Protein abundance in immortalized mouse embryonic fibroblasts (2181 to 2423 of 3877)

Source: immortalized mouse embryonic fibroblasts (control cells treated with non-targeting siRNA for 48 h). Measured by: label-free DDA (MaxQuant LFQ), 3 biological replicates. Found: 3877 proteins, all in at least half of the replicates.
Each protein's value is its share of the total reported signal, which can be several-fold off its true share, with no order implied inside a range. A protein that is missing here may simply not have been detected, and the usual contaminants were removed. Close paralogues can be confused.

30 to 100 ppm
Aatf (Protein AATF); Acaa2 (3-ketoacyl-CoA thiolase, mitochondrial); Acad9 (Complex I assembly factor ACAD9, mitochondrial); Aco1 (Cytoplasmic aconitate hydratase); Actr10 (Actin-related protein 10); Ada (Adenosine deaminase); Adi1 (Acireductone dioxygenase); Agfg2 (Arf-GAP domain and FG repeat-containing protein 2); Ak3 (GTP:AMP phosphotransferase AK3, mitochondrial); Akr7a2 (Aflatoxin B1 aldehyde reductase member 2); Aldh7a1 (Alpha-aminoadipic semialdehyde dehydrogenase); Ap2s1 (AP-2 complex subunit sigma); Apip (Methylthioribulose-1-phosphate dehydratase).
Arfgap1 (ADP-ribosylation factor GTPase-activating protein 1); Arhgef1 (Rho guanine nucleotide exchange factor 1); Arl6ip5 (PRA1 family protein 3); Armc6 (Armadillo repeat-containing protein 6); Ascc2 (Activating signal cointegrator 1 complex subunit 2); Ash2l (Set1/Ash2 histone methyltransferase complex subunit ASH2); Atp5mg (ATP synthase F(0) complex subunit g, mitochondrial); Bgn (Biglycan); Bola1 (BolA-like protein 1); Ccdc88a (Girdin); Ccnt1 (Cyclin-T1); Cd9 (CD9 antigen); Cdc26 (Anaphase-promoting complex subunit CDC26).
Cenpe (Centromere-associated protein E); Cers2 (Ceramide synthase 2); Cers5 (Ceramide synthase 5); Chtop (Chromatin target of PRMT1 protein); Chuk (Inhibitor of nuclear factor kappa-B kinase subunit alpha); Cnot9 (CCR4-NOT transcription complex subunit 9); Col6a1 (Collagen alpha-1(VI) chain); Commd3 (COMM domain-containing protein 3); Commd9 (COMM domain-containing protein 9); Cops8 (COP9 signalosome complex subunit 8); Cox7a2 (Cytochrome c oxidase subunit 7A2, mitochondrial); Crocc (Rootletin); Cul7 (Cullin-7).
Custos (Protein CUSTOS); Cwc27 (Spliceosome-associated protein CWC27 homolog); Cyp20a1 (Cytochrome P450 20A1); Dap (Death-associated protein 1); Dctn3 (Dynactin subunit 3); Ddi2 (Protein DDI1 homolog 2); Ddx10 (Probable ATP-dependent RNA helicase DDX10); Ddx50 (ATP-dependent RNA helicase DDX50); Dera (Deoxyribose-phosphate aldolase); Dhrs1 (Dehydrogenase/reductase SDR family member 1); Dhx8 (ATP-dependent RNA helicase DHX8); Dimt1 (Dimethyladenosine transferase); Dnaaf5 (Dynein axonemal assembly factor 5).
Dnajb4 (DnaJ homolog subfamily B member 4); Dtymk (Thymidylate kinase); Ecd (Protein ecdysoneless homolog); Eefsec (Selenocysteine-specific elongation factor); Efhd2 (EF-hand domain-containing protein D2); Egfr (Epidermal growth factor receptor); Elp2 (Elongator complex protein 2); Eno3 (Beta-enolase); Erap1 (Endoplasmic reticulum aminopeptidase 1); Exoc1 (Exocyst complex component 1); Exosc2 (Exosome complex component RRP4); Exosc7 (Exosome complex exonuclease RRP42); Fads3 (Fatty acid desaturase 3).
Faim (Fas apoptotic inhibitory molecule 1); Fam114a1 (Protein Noxp20); Fbll1 (RNA 2'-O-methyltransferase FBLL1); Fbxo22 (F-box only protein 22); Fnta (Protein farnesyltransferase/geranylgeranyltransferase type-1 subunit alpha); Frg1 (Protein FRG1); Ftl1 (Ferritin light chain 1); Gabarapl2 (Gamma-aminobutyric acid receptor-associated protein-like 2); Gipc1 (PDZ domain-containing protein GIPC1); Gk (Glycerol kinase); Gnpda1 (Glucosamine-6-phosphate deaminase 1); Gpkow (G-patch domain and KOW motifs-containing protein); Gpx4 (Phospholipid hydroperoxide glutathione peroxidase GPX4).
Grk2 (Beta-adrenergic receptor kinase 1); Gtf2e1 (General transcription factor IIE subunit 1); Gtf3c4 (General transcription factor 3C polypeptide 4); Hbs1l (HBS1-like protein); Hddc2 (5'-deoxynucleotidase HDDC2); Helz2 (3'-5' exoribonuclease HELZ2); Hexa (Beta-hexosaminidase subunit alpha); Hexb (Beta-hexosaminidase subunit beta); Hexim1 (Protein HEXIM1); Hip1r (Huntingtin-interacting protein 1-related protein); Hmgb3 (High mobility group protein B3); Hmmr (Hyaluronan mediated motility receptor); Hsbp1 (Heat shock factor-binding protein 1).
Hspa13 (Heat shock 70 kDa protein 13); Htra2 (Serine protease HTRA2, mitochondrial); Ifi211 (Interferon-activable protein 211); Ikbip (Inhibitor of nuclear factor kappa-B kinase-interacting protein); Incenp (Inner centromere protein); Inf2 (Inverted formin-2); Ints4 (Integrator complex subunit 4); Isyna1 (Inositol-3-phosphate synthase 1); Jup (Junction plakoglobin); Kat7 (Histone acetyltransferase KAT7); Kif3a (Kinesin-like protein KIF3A); Krr1 (KRR1 small subunit processome component homolog); Lsm14b (Protein LSM14 homolog B).
Lzic (Protein LZIC); Mak16 (Protein MAK16 homolog); Map6 (Microtubule-associated protein 6); Mapkapk2 (MAP kinase-activated protein kinase 2); Mapre2 (Microtubule-associated protein RP/EB family member 2); Mcam (Cell surface glycoprotein MUC18); Mdc1 (Mediator of DNA damage checkpoint protein 1); Me2 (NAD-dependent malic enzyme, mitochondrial); Med12 (Mediator of RNA polymerase II transcription subunit 12); Med15 (Mediator of RNA polymerase II transcription subunit 15); Med23 (Mediator of RNA polymerase II transcription subunit 23); Mettl1 (tRNA (guanine-N(7)-)-methyltransferase); Mical1 ([F-actin]-monooxygenase MICAL1).
Mlec (Malectin); Mmp14 (Matrix metalloproteinase-14); Mpst (3-mercaptopyruvate sulfurtransferase); Mrps27 (Small ribosomal subunit protein mS27); Mrps34 (Small ribosomal subunit protein mS34); Mrps35 (Small ribosomal subunit protein mS35); Mrps6 (Small ribosomal subunit protein bS6m); Mrps9 (Small ribosomal subunit protein uS9m); Mtmr2 (Phosphatidylinositol-3,5-bisphosphate 3-phosphatase MTMR2); Naa35 (N-alpha-acetyltransferase 35, NatC auxiliary subunit); Nck1 (SH2/SH3 adapter protein Nck1); Ncln (BOS complex subunit NCLN); Ndc1 (Nucleoporin NDC1).
Ndc80 (Kinetochore protein NDC80 homolog); Ndufs5 (NADH dehydrogenase [ubiquinone] iron-sulfur protein 5); Nedd4l (E3 ubiquitin-protein ligase NEDD4-like); Nfu1 (NFU1 iron-sulfur cluster scaffold homolog, mitochondrial); Ngdn (Neuroguidin); Nherf2 (Na(+)/H(+) exchange regulatory cofactor NHE-RF2); Nkrf (NF-kappa-B-repressing factor); Nol7 (U3 small nucleolar RNA-associated protein NOL7); Npc2 (NPC intracellular cholesterol transporter 2); Nras (GTPase NRas); Nsd2 (Histone-lysine N-methyltransferase NSD2); Nsmce2 (E3 SUMO-protein ligase NSE2); Nsrp1 (Nuclear speckle splicing regulatory protein 1).
Nudt2 (Bis(5'-nucleosyl)-tetraphosphatase [asymmetrical]); Nxn (Nucleoredoxin); Oga (Protein O-GlcNAcase); Otud7b (OTU domain-containing protein 7B); Pacs1 (Phosphofurin acidic cluster sorting protein 1); Parn (Poly(A)-specific ribonuclease PARN); Pcid2 (PCI domain-containing protein 2); Pclaf (PCNA-associated factor); Pcm1 (Pericentriolar material 1 protein); Pih1d1 (PIH1 domain-containing protein 1); Pip4k2c (Phosphatidylinositol 5-phosphate 4-kinase type-2 gamma); Plbd2 (Putative phospholipase B-like 2); Plgrkt (Plasminogen receptor (KT)).
Plk1 (Serine/threonine-protein kinase PLK1); Pmf1 (Polyamine-modulated factor 1); Pofut2 (GDP-fucose protein O-fucosyltransferase 2); Pold2 (DNA polymerase delta subunit 2); Polr1c (DNA-directed RNA polymerases I and III subunit RPAC1); Polr2i (DNA-directed RNA polymerase II subunit RPB9); Ppan (Suppressor of SWI4 1 homolog); Ppp1r9b (Neurabin-2); Ppp3cb (Serine/threonine-protein phosphatase 2B catalytic subunit beta isoform); Prp4k (Serine/threonine-protein kinase PRP4 homolog); Prrc2b (Protein PRRC2B); Prune1 (Exopolyphosphatase PRUNE1); Psme3ip1 (PSME3-interacting protein).
Psmg1 (Proteasome assembly chaperone 1); Ptpn2 (Tyrosine-protein phosphatase non-receptor type 2); Pum2 (Pumilio homolog 2); Pxdn (Peroxidasin homolog); Pym1 (Partner of Y14 and mago); Rab35 (Ras-related protein Rab-35); Rabep1 (Rab GTPase-binding effector protein 1); Rasa3 (Ras GTPase-activating protein 3); Rbbp9 (Serine hydrolase RBBP9); Rbm12 (RNA-binding protein 12); Rbm22 (Pre-mRNA-splicing factor RBM22); Rbm7 (RNA-binding protein 7); Rdh11 (Retinol dehydrogenase 11).
Renbp (N-acylglucosamine 2-epimerase); Rigi (Antiviral innate immune response receptor RIG-I); Rin1 (Ras and Rab interactor 1); Rpl7l1 (Large ribosomal subunit protein uL30-like 1); Rpp40 (Ribonuclease P protein subunit p40); Rrp1 (Ribosomal RNA processing protein 1 homolog A); Rrp7a (Ribosomal RNA-processing protein 7 homolog A); S100a13 (Protein S100-A13); Sec24a (Protein transport protein Sec24A); Sf3b4 (Splicing factor 3B subunit 4); Sfxn1 (Sideroflexin-1); Sfxn3 (Sideroflexin-3); Sh3bp1 (SH3 domain-binding protein 1).
Sin3a (Paired amphipathic helix protein Sin3a); Slc12a4 (Solute carrier family 12 member 4); Slc25a1 (Tricarboxylate transport protein, mitochondrial); Slc2a1 (Solute carrier family 2, facilitated glucose transporter member 1); Slx9 (Ribosome biogenesis protein SLX9 homolog); Smarcb1 (SWI/SNF-related matrix-associated actin-dependent regulator of chromatin subfamily B member 1); Smndc1 (Survival of motor neuron-related-splicing factor 30); Sms (Spermine synthase); Smyd5 (Protein-lysine N-trimethyltransferase SMYD5); Snap47 (Synaptosomal-associated protein 47); Snrpb2 (U2 small nuclear ribonucleoprotein B''); Sntb2 (Beta-2-syntrophin); Ssu72 (RNA polymerase II subunit A C-terminal domain phosphatase SSU72).
Stk38 (Serine/threonine-protein kinase 38); Ston1 (Stonin-1); Stxbp2 (Syntaxin-binding protein 2); Syne2 (Nesprin-2); Tbk1 (Serine/threonine-protein kinase TBK1); Tecr (Very-long-chain enoyl-CoA reductase); Tex10 (Testis-expressed protein 10); Thbs1 (Thrombospondin-1); Thoc1 (THO complex subunit 1); Timm50 (Mitochondrial import inner membrane translocase subunit TIM50); Tmed2 (Transmembrane emp24 domain-containing protein 2); Tmem214 (Transmembrane protein 214); Tom1l2 (TOM1-like protein 2).
Tor1aip1 (Torsin-1A-interacting protein 1); Tor1aip2 (Torsin-1A-interacting protein 2); Trmt61a (tRNA (adenine(58)-N(1))-methyltransferase catalytic subunit TRMT61A); Ube3c (Ubiquitin-protein ligase E3C); Ubl7 (Ubiquitin-like protein 7); Ufc1 (Ubiquitin-fold modifier-conjugating enzyme 1); Usp19 (Ubiquitin carboxyl-terminal hydrolase 19); Vcpip1 (Deubiquitinating protein VCPIP1); Vps13a (Intermembrane lipid transfer protein VPS13A); Vps50 (Syndetin); Vwa5a (von Willebrand factor A domain-containing protein 5A); Wapl (Wings apart-like protein homolog); Wdr48 (WD repeat-containing protein 48).
Wdr55 (WD repeat-containing protein 55); Wipi2 (WD repeat domain phosphoinositide-interacting protein 2); Xrcc6 (X-ray repair cross-complementing protein 6).

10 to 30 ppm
Ccna2 (Cyclin-A2); Cda (Cytidine deaminase); Patl1 (Protein PAT1 homolog 1); Pdk3 ([Pyruvate dehydrogenase (acetyl-transferring)] kinase isozyme 3, mitochondrial); Poldip2 (Polymerase delta-interacting protein 2); Zwilch (Protein zwilch homolog).